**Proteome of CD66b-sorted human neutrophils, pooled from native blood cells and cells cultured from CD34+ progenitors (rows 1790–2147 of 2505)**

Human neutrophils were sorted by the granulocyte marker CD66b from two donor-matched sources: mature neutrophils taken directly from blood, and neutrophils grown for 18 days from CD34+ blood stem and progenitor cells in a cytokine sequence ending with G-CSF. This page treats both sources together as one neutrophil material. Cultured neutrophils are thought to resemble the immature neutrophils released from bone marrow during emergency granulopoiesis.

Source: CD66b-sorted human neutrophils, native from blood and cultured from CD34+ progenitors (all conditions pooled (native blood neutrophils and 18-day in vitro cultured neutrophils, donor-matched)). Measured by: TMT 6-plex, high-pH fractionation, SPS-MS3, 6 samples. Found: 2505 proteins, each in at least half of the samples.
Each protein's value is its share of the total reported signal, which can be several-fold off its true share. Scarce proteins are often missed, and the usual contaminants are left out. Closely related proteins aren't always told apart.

rank	gene_or_accession	name	amount (ppm)	found_in
1790	CENPH	Centromere protein H isoform 1	56	5/6
1791	DPYSL2	Dihydropyrimidinase-related protein 2	56	6/6
1792	BTF3	Transcription factor BTF3	56	6/6
1793	RAB13	RAB13 protein	56	6/6
1794	NUDT3	Diphosphoinositol polyphosphate phosphohydrolase 1	55	6/6
1795	FUCA1	Tissue alpha-L-fucosidase	55	6/6
1796	GOLGA6L19	Putative golgin subfamily A member 6-like protein 19	55	6/6
1797	HSP90AA4P	Putative heat shock protein HSP 90-alpha A4	55	5/6
1798	DCK	Deoxycytidine kinase	55	6/6
1799	RALA	Ras-related protein Ral-A	55	6/6
1800	LAMTOR2	Ragulator complex protein LAMTOR2	55	6/6
1801	GCLC	Glutamate--cysteine ligase catalytic subunit	54	6/6
1802	PPFIA1	Liprin-alpha-1	54	6/6
1803	PSMC6	26S proteasome regulatory subunit 10B	54	5/6
1804	GGPS1	Geranylgeranyl diphosphate synthase 1, isoform CRA_a	54	6/6
1805	B3KPZ2	cDNA FLJ32487 fis, clone SKNSH1000002, highly similar to Prostaglandin E synthase 2	54	6/6
1806	SULT1B1	Sulfotransferase 1B1	54	6/6
1807	GOLGA8O	Golgin subfamily A member 8O	54	6/6
1808	RAD21	Double-strand-break repair protein rad21 homolog	53	6/6
1809	SMS	Spermine synthase	53	6/6
1810	ELMO1	Engulfment and cell motility protein 1	53	6/6
1811	HZGJ	Dynein axonemal assembly factor 10	53	6/6
1812	B4DLJ3	cDNA FLJ51495, highly similar to ADP-ribosylation factor 5	53	6/6
1813	COPE	Coatomer protein complex, subunit epsilon, isoform CRA_g	53	6/6
1814	MIF4GD	MIF4G domain-containing protein	53	5/6
1815	EXOC4	Exocyst complex component 4	53	6/6
1816	CPNE3	Copine III, isoform CRA_a	53	6/6
1817	NSMCE1	Non-structural maintenance of chromosomes element 1 homolog	53	5/6
1818	A0A1U9XBC0	Mediator of DNA damage checkpoint protein 1	53	6/6
1819	B2RAN2	cDNA, FLJ95014, highly similar to Homo sapiens vanin 1 (VNN1), mRNA	53	6/6
1820	POLR1G	DNA-directed RNA polymerase I subunit RPA34	52	6/6
1821	WBP2	WW domain binding protein 2, isoform CRA_a	52	6/6
1822	GFUS	GDP-L-fucose synthase	52	6/6
1823	TFE3	Transcription factor binding to IGHM enhancer 3, isoform CRA_a	52	6/6
1824	ZWINT	ZW10 interactor, isoform CRA_b	52	5/6
1825	TBC1D5	TBC1 domain family, member 5, isoform CRA_a	52	6/6
1826	POM121	Nuclear envelope pore membrane protein POM 121	52	6/6
1827	B3KQT8	cDNA PSEC0172 fis, clone PLACE1011835, highly similar to Procollagen C-endopeptidase enhancer 2	52	6/6
1828	ARL3	ADP-ribosylation factor-like protein 3	52	6/6
1829	A8KAM9	Peptidyl-prolyl cis-trans isomerase E	52	6/6
1830	NRGN	Neurogranin	52	6/6
1831	COMMD10	COMM domain-containing protein 10	51	6/6
1832	DOHH	Deoxyhypusine hydroxylase	51	5/6
1833	SPI1	Transcription factor PU.1	51	6/6
1834	EDC4	Enhancer of mRNA-decapping protein 4	51	5/6
1835	HEL-75	Glutathione reductase	51	6/6
1836	SELENOS	Selenoprotein S	51	5/6
1837	AP2A1	AP-2 complex subunit alpha-1	51	6/6
1838	MZT2A	Mitotic-spindle organizing protein 2A	51	6/6
1839	HMG20B	SWI/SNF-related matrix-associated actin-dependent regulator of chromatin subfamily E member 1-related	51	6/6
1840	FBL	rRNA 2'-O-methyltransferase fibrillarin	51	6/6
1841	AHCTF1	Protein ELYS	51	6/6
1842	LAT2	Linker for activation of T-cells family member 2	51	6/6
1843	NDUFB3	NADH dehydrogenase [ubiquinone] 1 beta subcomplex subunit 3	51	6/6
1844	RAB35	Ras-related protein Rab-35	51	6/6
1845	C16orf54	Transmembrane protein C16orf54	50	6/6
1846	IQGAP3	IQ motif containing GTPase activating protein 3	50	6/6
1847	QPCT	Glutaminyl-peptide cyclotransferase	50	6/6
1848	ELOC	Elongin-C	50	6/6
1849	CHRAC1	Chromatin accessibility complex protein 1	50	6/6
1850	MECP2	Methyl-CpG-binding protein 2	50	6/6
1851	C1orf212	Alternative protein C1orf212	50	6/6
1852	A0A140VK00	Testicular tissue protein Li 227	50	6/6
1853	A0A384NKJ3	Epididymis secretory sperm binding protein	50	5/6
1854	A0A140VKA9	Testis secretory sperm-binding protein Li 236P	50	6/6
1855	HAUS3	HAUS augmin-like complex subunit 3	49	6/6
1856	CREBBP	CREB-binding protein	49	6/6
1857	NDUFB8	NADH dehydrogenase [ubiquinone] 1 beta subcomplex subunit 8, mitochondrial	49	6/6
1858	ADH7	All-trans-retinol dehydrogenase [NAD(+)] ADH7	49	6/6
1859	MGAT5	Alpha-1,6-mannosylglycoprotein 6-beta-N-acetylglucosaminyltransferase A	49	6/6
1860	XPNPEP1	Xaa-Pro aminopeptidase 1	49	6/6
1861	DKC1	H/ACA ribonucleoprotein complex subunit DKC1	49	6/6
1862	MEAF6	Chromatin modification-related protein MEAF6	49	6/6
1863	B3KXW5	AP-1 complex subunit gamma	49	6/6
1864	CSTF2T	Cleavage stimulation factor subunit 2 tau variant	49	5/6
1865	MANBA	Beta-mannosidase	49	6/6
1866	AMPD2	AMP deaminase 2	49	6/6
1867	B2R880	cDNA, FLJ93778, highly similar to Homo sapiens CD38 antigen (p45) (CD38), mRNA	49	6/6
1868	H2BNB9	ETV6/INO80D fusion protein	49	6/6
1869	RRP1B	Ribosomal RNA processing protein 1 homolog B	49	6/6
1870	G3BP2	Ras-GTPase activating protein SH3 domain-binding protein 2, isoform CRA_a	49	6/6
1871	CEACAM4	Carcinoembryonic antigen-related cell adhesion molecule 4-sv1	48	6/6
1872	NPL	N-acetylneuraminate lyase	48	6/6
1873	SURF5	Surfeit 5, isoform CRA_a	48	6/6
1874	TSFM	Elongation factor Ts, mitochondrial	48	6/6
1875	TRIAP1	TP53-regulated inhibitor of apoptosis 1	48	6/6
1876	TMCO1	Calcium load-activated calcium channel	48	5/6
1877	COPS8	COP9 constitutive photomorphogenic homolog subunit 8 (Arabidopsis), isoform CRA_a	48	6/6
1878	SQSTM1	Sequestosome-1	48	6/6
1879	TNPO3	Transportin-3	48	5/6
1880	UCK2	Uridine-cytidine kinase 2	48	6/6
1881	STX8	Syntaxin-8	48	4/6
1882	CHCHD1	Small ribosomal subunit protein mS37	48	6/6
1883	CUL5	Cullin-5	48	6/6
1884	I1SRC5	UBE2L3/KRAS fusion protein	47	6/6
1885	GLE1	mRNA export factor GLE1	47	6/6
1886	HTATIP2	Protein HTATIP2	47	5/6
1887	ITGAX	Integrin alpha-X	47	6/6
1888	GALT	Galactose-1-phosphate uridylyltransferase	47	6/6
1889	TOMM40	Mitochondrial import receptor subunit TOM40 homolog	47	5/6
1890	PDS5B	Sister chromatid cohesion protein PDS5 homolog B	47	6/6
1891	COX5B	COX5B protein	47	6/6
1892	RBIS	Ribosomal biogenesis factor	47	6/6
1893	SYNGR2	Synaptogyrin	47	6/6
1894	NFE2	Nuclear factor (Erythroid-derived 2), 45kDa, isoform CRA_a	46	5/6
1895	A0A384MTZ4	Epididymis secretory sperm binding protein	46	6/6
1896	KDELC2	KDEL (Lys-Asp-Glu-Leu) containing 2, isoform CRA_a	46	6/6
1897	PML	Protein PML	46	6/6
1898	MAGED2	Melanoma-associated antigen D2	46	6/6
1899	MED29	Intersex-like (Drosophila)	46	6/6
1900	RNF130	E3 ubiquitin-protein ligase RNF130	46	5/6
1901	B2R9C5	cDNA, FLJ94330	46	6/6
1902	FAM50A	Protein FAM50A	46	6/6
1903	HMGN5	High mobility group nucleosome-binding domain-containing protein 5	46	6/6
1904	MRPL20	Large ribosomal subunit protein bL20m	46	6/6
1905	B2RD27	cDNA, FLJ96428, highly similar to Homo sapiens proteasome (prosome, macropain) 26S subunit, non-ATPase, 7 (Mov34 homolog) (PSMD7), mRNA	46	6/6
1906	LOC729862	LOC729862 protein	46	6/6
1907	ILK	Integrin-linked protein kinase	45	6/6
1908	HDAC1	Histone deacetylase	45	6/6
1909	MRPL57	Large ribosomal subunit protein mL63	45	5/6
1910	ZC3H15	Zinc finger CCCH domain-containing protein 15	45	6/6
1911	CABIN1	Calcineurin-binding protein cabin-1	45	6/6
1912	CYC1	Cytochrome c1, heme protein, mitochondrial	45	6/6
1913	POFUT1	GDP-fucose protein O-fucosyltransferase 1	45	5/6
1914	GBP2	Guanylate-binding protein 2	45	6/6
1915	EIF2B4	Translation initiation factor eIF2B subunit delta	45	6/6
1916	PSMD10	26S proteasome non-ATPase regulatory subunit 10	45	6/6
1917	PRKDC	DNA-dependent protein kinase catalytic subunit	45	6/6
1918	TRNT1	tRNA nucleotidyl transferase, CCA-adding, 1, isoform CRA_b	45	6/6
1919	B7Z809	cDNA FLJ56016, highly similar to C-1-tetrahydrofolate synthase, cytoplasmic	44	6/6
1920	MED30	Mediator of RNA polymerase II transcription subunit 30	44	6/6
1921	PLSCR1	Phospholipid scramblase 1	44	6/6
1922	CYTSA	CYTSA protein	44	5/6
1923	GCLM	Glutamate--cysteine ligase regulatory subunit	44	6/6
1924	NAPRT	Nicotinate phosphoribosyltransferase	44	6/6
1925	DBNL	Drebrin-like protein	44	6/6
1926	TRADD	Tumor necrosis factor receptor type 1-associated DEATH domain protein	44	6/6
1927	A0A140VJL8	Inositol-1-monophosphatase	44	5/6
1928	GRAMD4	GRAM domain-containing protein 4	44	6/6
1929	ANLN	Anillin, actin binding protein (Scraps homolog, Drosophila), isoform CRA_e	44	5/6
1930	TREM1	Triggering receptor expressed on myeloid cells 1, isoform CRA_b	44	6/6
1931	EIF4EBP1	Eukaryotic translation initiation factor 4E-binding protein 1	44	6/6
1932	CD300A	CMRF35-like molecule 8	43	6/6
1933	MYO18A	Unconventional myosin-XVIIIa	43	5/6
1934	BET1	BET1 homolog	43	5/6
1935	MRPS27	Mitochondrial ribosomal protein S27, isoform CRA_a	43	6/6
1936	B4DE02	Annexin	43	6/6
1937	A8KAQ3	Sortilin	43	6/6
1938	SHTN1	Shootin-1	43	5/6
1939	Q4JIW2	Rab11-family interacting protein 1D	43	6/6
1940	B3KM36	cDNA FLJ10153 fis, clone HEMBA1003417, highly similar to BAG family molecular chaperone regulator 2	43	6/6
1941	SOWAHD	Ankyrin repeat domain-containing protein SOWAHD	43	6/6
1942	HDDC2	5'-deoxynucleotidase HDDC2	43	6/6
1943	LAMTOR3	Ragulator complex protein LAMTOR3	43	6/6
1944	SUCLG2	Succinate--CoA ligase [GDP-forming] subunit beta, mitochondrial	42	6/6
1945	UROD	Uroporphyrinogen decarboxylase	42	6/6
1946	INTS12	Integrator complex subunit 12	42	6/6
1947	NSUN2	RNA cytosine C(5)-methyltransferase NSUN2	42	5/6
1948	PSMB6	Proteasome subunit beta	42	6/6
1949	A0A1U9X7F5	C6orf47	42	6/6
1950	PRPF40A	Pre-mRNA-processing factor 40 homolog A	42	6/6
1951	CDKN2D	Cyclin-dependent kinase inhibitor 2D (P19, inhibits CDK4), isoform CRA_a	42	6/6
1952	FILIP1L	Filamin A-interacting protein 1-like	42	6/6
1953	SNX27	Sorting nexin-27	41	6/6
1954	PPP6R1	Serine/threonine-protein phosphatase 6 regulatory subunit 1	41	6/6
1955	GLG1	Golgi apparatus protein 1	41	6/6
1956	B2RCD8	cDNA, FLJ96012, highly similar to Homo sapiens interferon regulatory factor 2 binding protein 1 (IRF2BP1), mRNA	41	6/6
1957	BORCS7-ASMT	BORCS7-ASMT readthrough (NMD candidate)	41	6/6
1958	MRPS6	Small ribosomal subunit protein bS6m	41	6/6
1959	ASAP1	Arf-GAP with SH3 domain, ANK repeat and PH domain-containing protein 1	41	6/6
1960	KAT7	Histone acetyltransferase KAT7	41	6/6
1961	PKN1	Serine/threonine-protein kinase N1	41	6/6
1962	HAGH	Hydroxyacylglutathione hydrolase, mitochondrial	41	6/6
1963	ROCK1	Rho-associated protein kinase	41	6/6
1964	C1orf174	UPF0688 protein C1orf174	41	6/6
1965	HNRNPCL1	Heterogeneous nuclear ribonucleoprotein C-like 1	41	6/6
1966	CBL	E3 ubiquitin-protein ligase CBL	41	6/6
1967	SRGAP2	SLIT-ROBO Rho GTPase-activating protein 2	40	6/6
1968	COPS4	COP9 constitutive photomorphogenic-like protein subunit 4 isoform 2	40	5/6
1969	MCEE	Methylmalonyl-CoA epimerase, mitochondrial	40	6/6
1970	NDUFS5	NADH dehydrogenase (Ubiquinone) Fe-S protein 5, 15kDa (NADH-coenzyme Q reductase)	40	5/6
1971	DKFZp686D0345	Bcl-2 homologous antagonist/killer	40	6/6
1972	MAP2K1	Dual specificity mitogen-activated protein kinase kinase 1	40	6/6
1973	HPSE	Heparanase, isoform CRA_a	40	6/6
1974	R3HDM1	R3H domain-containing protein 1	40	6/6
1975	HLA-DRA	HLA class II histocompatibility antigen, DR alpha chain	40	6/6
1976	VPS53	Vacuolar protein sorting-associated protein 53 homolog	40	5/6
1977	BAD	BCL2-antagonist of cell death, isoform CRA_c	40	6/6
1978	ACAA1	Acetyl-Coenzyme A acyltransferase 1 (Peroxisomal 3-oxoacyl-Coenzyme A thiolase), isoform CRA_a	40	6/6
1979	LILRA5	Leukocyte immunoglobulin-like receptor subfamily A member 5	39	6/6
1980	NDUFA11	NADH dehydrogenase [ubiquinone] 1 alpha subcomplex subunit 11	39	6/6
1981	PRPF4B	PRP4 pre-mRNA processing factor 4 homolog B (Yeast), isoform CRA_a	39	5/6
1982	UBE2K	Ubiquitin-conjugating enzyme E2 K	39	6/6
1983	PSMB3	Proteasome subunit beta	39	6/6
1984	CRIP1	Cysteine-rich protein 1	39	6/6
1985	C9orf89	Chromosome 9 open reading frame 89, isoform CRA_b	38	5/6
1986	B3KQA0	cDNA FLJ90015 fis, clone HEMBA1000634, highly similar to Homo sapiens Mof4 family associated protein 1 (MRFAP1), mRNA	38	6/6
1987	KLC2	Kinesin light chain 2	38	6/6
1988	COPS7A	COP9 signalosome complex subunit 7a	38	6/6
1989	NTPCR	Cancer-related nucleoside-triphosphatase	38	6/6
1990	hCG_23833	HCG23833, isoform CRA_b	38	6/6
1991	DARS1	Aspartate--tRNA ligase, cytoplasmic	38	6/6
1992	SH3BP5	SH3 domain-binding protein 5	38	6/6
1993	PLXNC1	Plexin-C1	38	6/6
1994	CHD6	Chromodomain-helicase-DNA-binding protein 6	38	6/6
1995	TMEM106B	TMEM106B protein	38	6/6
1996	GABARAPL2	Gamma-aminobutyric acid receptor-associated protein-like 2	38	6/6
1997	RAB18	Ras-related protein Rab-18	38	6/6
1998	GOLGA1	Golgi autoantigen, golgin subfamily a, 1, isoform CRA_a	38	6/6
1999	TTC33	Tetratricopeptide repeat protein 33	38	6/6
2000	WASHC3	WASH complex subunit 3	38	6/6
2001	MORF4L1	Mortality factor 4-like protein 1	38	6/6
2002	EIF2B2	Translation initiation factor eIF2B subunit beta	37	5/6
2003	TBC1D10C	Carabin	37	6/6
2004	SHMT1	Serine hydroxymethyltransferase, cytosolic	37	6/6
2005	RNF20	E3 ubiquitin-protein ligase BRE1A	37	6/6
2006	MTRES1	Mitochondrial transcription rescue factor 1	37	6/6
2007	DYNC1H1	Cytoplasmic dynein 1 heavy chain 1	37	5/6
2008	UQCC2	Ubiquinol-cytochrome c reductase complex assembly factor 2	37	5/6
2009	B2RDT9	Zinc finger protein 830	37	5/6
2010	Q5U043	S-(hydroxymethyl)glutathione dehydrogenase	37	6/6
2011	PTBP3	Polypyrimidine tract-binding protein 3	37	6/6
2012	EGLN1	Egl nine homolog 1	37	6/6
2013	ARID2	AT-rich interactive domain-containing protein 2	37	5/6
2014	TOR4A	Torsin-4A	37	6/6
2015	MACO1	Macoilin	37	6/6
2016	LYRM2	LYR motif-containing protein 2	37	6/6
2017	TPR	Nucleoprotein TPR	37	6/6
2018	A8K651	cDNA FLJ75700, highly similar to Homo sapiens complement component 1, q subcomponent binding protein (C1QBP), nuclear gene encoding mitochondrial protein, mRNA	37	6/6
2019	USP9X	Ubiquitin carboxyl-terminal hydrolase 9X	37	6/6
2020	GSTP1	Glutathione S-transferase P	37	5/6
2021	PGM2	Phosphopentomutase	37	6/6
2022	B2RE36	cDNA, FLJ96903	36	6/6
2023	EPN1	Epsin-1	36	5/6
2024	B3KQB4	PRA1 family protein	36	6/6
2025	TRAPPC5	Trafficking protein particle complex subunit 5	36	6/6
2026	COMMD8	COMM domain-containing protein 8	36	6/6
2027	KIAA1033	KIAA1033 protein	36	6/6
2028	WARS2	Tryptophan--tRNA ligase, mitochondrial	36	6/6
2029	LILRA6	Leukocyte immunoglobulin-like receptor subfamily A member 6	36	6/6
2030	PSMD14	26S proteasome non-ATPase regulatory subunit 14	36	5/6
2031	B3KTA5	cDNA FLJ37943 fis, clone CTONG2008621, highly similar to Syntaxin-17	36	6/6
2032	RPS6	40S ribosomal protein S6	36	6/6
2033	FADD	FAS-associated death domain protein	36	6/6
2034	CEP41	Centrosomal protein of 41 kDa	36	6/6
2035	MRPL34	39S ribosomal protein L34, mitochondrial	36	6/6
2036	IGFBP7	Insulin-like growth factor-binding protein 7	35	6/6
2037	ELF1	ETS-related transcription factor Elf-1	35	5/6
2038	LST1	Leukocyte specific transcript 1, isoform CRA_a	35	6/6
2039	AAK1	AP2-associated protein kinase 1	35	6/6
2040	ARAP1	Arf-GAP with Rho-GAP domain, ANK repeat and PH domain-containing protein 1	35	6/6
2041	B4DQD2	cDNA FLJ52935, highly similar to CMRF35-like-molecule 1	35	6/6
2042	EXOSC6	Exosome complex component MTR3	35	5/6
2043	EPS15L1	Epidermal growth factor receptor substrate 15-like 1	35	6/6
2044	PIK3R1	Phosphatidylinositol 3-kinase regulatory subunit alpha	35	6/6
2045	EIF1AD	Probable RNA-binding protein EIF1AD	35	6/6
2046	TTC19	Tetratricopeptide repeat domain 19, isoform CRA_a	35	6/6
2047	TBC1D2	TBC1 domain family member 2A	35	6/6
2048	FAM98A	Family with sequence similarity 98, member A	34	6/6
2049	SP100	Nuclear autoantigen Sp-100	34	6/6
2050	ECHDC1	Ethylmalonyl-CoA decarboxylase	34	6/6
2051	RANBP9	Ran-binding protein 9	34	6/6
2052	C2orf76	UPF0538 protein C2orf76	34	5/6
2053	ZRANB2	Zinc finger Ran-binding domain-containing protein 2	34	6/6
2054	A0A140VJI4	Dolichol-phosphate mannosyltransferase subunit 3	34	6/6
2055	IRF2	Interferon regulatory factor 2	34	6/6
2056	RIPK3	Receptor-interacting serine/threonine-protein kinase 3	34	5/6
2057	COG2	Component of oligomeric golgi complex 2, isoform CRA_a	34	6/6
2058	B3KUI1	cDNA FLJ39956 fis, clone SPLEN2024990, highly similar to Plastin-2	34	6/6
2059	IGFLR1	IGF-like family receptor 1	34	5/6
2060	HCK	Tyrosine-protein kinase	33	6/6
2061	LEMD3	Inner nuclear membrane protein Man1	33	6/6
2062	FOXK2	Forkhead box protein K2	33	6/6
2063	B2RBI2	cDNA, FLJ95525, highly similar to Homo sapiens synapse associated protein 1, SAP47 homolog (Drosophila) (SYAP1), mRNA	33	6/6
2064	GINS4	DNA replication complex GINS protein SLD5	33	6/6
2065	SVIP	Small VCP/p97-interacting protein	33	6/6
2066	PPIP5K2	Inositol hexakisphosphate and diphosphoinositol-pentakisphosphate kinase	33	6/6
2067	TRAPPC3	Trafficking protein particle complex subunit	33	6/6
2068	TLE3	Transducin-like enhancer protein 3	33	6/6
2069	UNC45A	Protein unc-45 homolog A	33	6/6
2070	RPL7L1	Ribosomal protein uL30-like	33	5/6
2071	C6orf139	Chromosome 6 open reading frame 139, isoform CRA_a	33	6/6
2072	CLINT1	Clathrin interactor 1 isoform 1	33	6/6
2073	MPG	DNA-3-methyladenine glycosylase	33	6/6
2074	PHF20L1	PHD finger protein 20-like protein 1	33	6/6
2075	IFI16	Gamma-interferon-inducible protein 16	33	6/6
2076	PPP1R11	E3 ubiquitin-protein ligase PPP1R11	33	6/6
2077	STAT3	Signal transducer and activator of transcription 3	32	6/6
2078	RTN4	Reticulon-4	32	6/6
2079	FKSG42	Rac GTPase-activating protein 1	32	6/6
2080	A8K2L6	Annexin	32	5/6
2081	DAAM2	Disheveled-associated activator of morphogenesis 2	32	6/6
2082	CLCC1	Chloride channel CLIC-like protein 1	32	6/6
2083	LIN54	Protein lin-54 homolog	32	5/6
2084	RPS27	Small ribosomal subunit protein eS27	32	6/6
2085	KAT8	Histone acetyltransferase KAT8	32	6/6
2086	SEPHS1	Selenide, water dikinase 1	32	6/6
2087	MYD88	Myeloid differentiation primary response protein MyD88	32	6/6
2088	NFYC	Nuclear transcription factor Y subunit gamma	32	6/6
2089	DDB1	DNA damage-binding protein 1	32	6/6
2090	HEL-176	Epididymis luminal protein 176	32	6/6
2091	GOLM1	Golgi membrane protein 1	32	6/6
2092	ATAD2	ATPase family, AAA domain containing 2, isoform CRA_c	31	6/6
2093	MCL1	Induced myeloid leukemia cell differentiation protein Mcl-1	31	6/6
2094	SART1	U4/U6.U5 tri-snRNP-associated protein 1	31	6/6
2095	ATP5MK	ATP synthase F(0) complex subunit k, mitochondrial	31	6/6
2096	RPLP1	RPLP1 protein	31	6/6
2097	DNPH1	2'-deoxynucleoside 5'-phosphate N-hydrolase 1	31	6/6
2098	DAXX	cDNA FLJ55943, highly similar to Death domain-associated protein 6	31	6/6
2099	NECTIN1	Nectin-1	31	6/6
2100	A0A140VJG8	Catechol O-methyltransferase	31	6/6
2101	TFB2M	Dimethyladenosine transferase 2, mitochondrial	31	6/6
2102	CHI3L1	Chitinase 3-like 1 (Cartilage glycoprotein-39), isoform CRA_a	31	6/6
2103	PPP1R12A	Protein phosphatase 1 regulatory subunit 12A	30	6/6
2104	GORASP1	Golgi reassembly-stacking protein 1	30	6/6
2105	PABPC4	Polyadenylate-binding protein	30	5/6
2106	NAP1L1	Nucleosome assembly protein 1-like 1, isoform CRA_a	30	6/6
2107	LACTB2	Endoribonuclease LACTB2	30	6/6
2108	AKR1B1	Aldo-keto reductase family 1 member B1	30	6/6
2109	DKFZP586J0619	DKFZP586J0619 protein	30	6/6
2110	ILKAP	Integrin-linked kinase-associated serine/threonine phosphatase 2C	30	6/6
2111	B3KMC9	5'-3' exoribonuclease	30	6/6
2112	RAB5B	Ras-related protein Rab-5B	30	6/6
2113	hCG_1640809	HCG1640809, isoform CRA_b	30	6/6
2114	HS1BP3	HCLS1-binding protein 3	30	6/6
2115	CES1	Liver carboxylesterase 1	30	6/6
2116	ARMC6	Armadillo repeat-containing protein 6	30	6/6
2117	SUMF1	Formylglycine-generating enzyme	30	5/6
2118	NSMCE2	E3 SUMO-protein ligase NSE2	30	6/6
2119	DNAJC1	DnaJ homolog subfamily C member 1	30	6/6
2120	CTDP1	RNA polymerase II subunit A C-terminal domain phosphatase	30	5/6
2121	CAPZA2	F-actin-capping protein subunit alpha-2	30	6/6
2122	CHAC2	Glutathione-specific gamma-glutamylcyclotransferase 2	30	5/6
2123	SR-A1	Serine arginine-rich pre-mRNA splicing factor SR-A1, isoform CRA_a	30	6/6
2124	EIF3E	Eukaryotic translation initiation factor 3 subunit E	30	6/6
2125	RBM25	RNA-binding protein 25	29	6/6
2126	TIMM44	Mitochondrial import inner membrane translocase subunit TIM44	29	6/6
2127	PMF1	Polyamine-modulated factor 1	29	6/6
2128	CZIB	CXXC motif containing zinc binding protein	29	6/6
2129	SRSF5	Serine/arginine-rich splicing factor 5	29	5/6
2130	CHCHD4	Coiled-coil-helix-coiled-coil-helix domain containing 4, isoform CRA_b	29	6/6
2131	CHUK	Inhibitor of nuclear factor kappa-B kinase subunit alpha	29	6/6
2132	OTULIN	Ubiquitin thioesterase otulin	29	6/6
2133	MSL1	Male-specific lethal 1 homolog	29	5/6
2134	PTP4A1	Protein tyrosine phosphatase type IVA, member 1, isoform CRA_a	29	6/6
2135	SMARCA5	SWI/SNF-related matrix-associated actin-dependent regulator of chromatin subfamily A member 5	29	6/6
2136	C9orf40	Uncharacterized protein C9orf40	29	6/6
2137	BSDC1	BSD domain-containing protein 1	29	6/6
2138	CNOT11	CCR4-NOT transcription complex subunit 11	29	5/6
2139	UCHL5	Ubiquitin carboxyl-terminal hydrolase	29	6/6
2140	PPP1CA	Serine/threonine-protein phosphatase PP1-alpha catalytic subunit	29	6/6
2141	C12orf43	Chromosome 12 open reading frame 43	29	5/6
2142	EPS15	Epidermal growth factor receptor substrate 15	29	6/6
2143	VAMP4	Vesicle-associated membrane protein 4	29	6/6
2144	FAM3C	Protein FAM3C	29	5/6
2145	SP1	Transcription factor Sp1	29	6/6
2146	PLS1	Plastin-1	28	6/6
2147	MRPL41	Large ribosomal subunit protein mL41	28	5/6